**PLAA (Phospholipase A2 activating protein) in Gallus gallus**

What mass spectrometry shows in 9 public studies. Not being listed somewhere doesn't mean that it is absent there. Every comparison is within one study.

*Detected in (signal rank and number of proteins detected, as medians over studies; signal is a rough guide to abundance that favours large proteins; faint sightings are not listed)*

- bursa of Fabricius (Gallus gallus with Reticuloendotheliosis virus): rank 820 of 5600 (1 study)
- midbrain: rank 920 of 5800 (1 study)
- DT40 cells: rank 990 of 5100 (2 studies, 910 to 1100)
- chondrogenic micromass culture: rank 1100 of 5900 (1 study)
- brain: rank 1600 of 6300 (1 study)
- breast muscle: rank 850 of 1300 (1 study)
- liver: rank 1900 of 5300 (1 study)
- embryonic fibroblasts: rank 1300 of 2300 (1 study)

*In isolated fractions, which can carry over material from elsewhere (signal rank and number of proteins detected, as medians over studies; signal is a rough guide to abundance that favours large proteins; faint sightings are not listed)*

- DT40 cells, chromatin: rank 1200 of 5700 (1 study)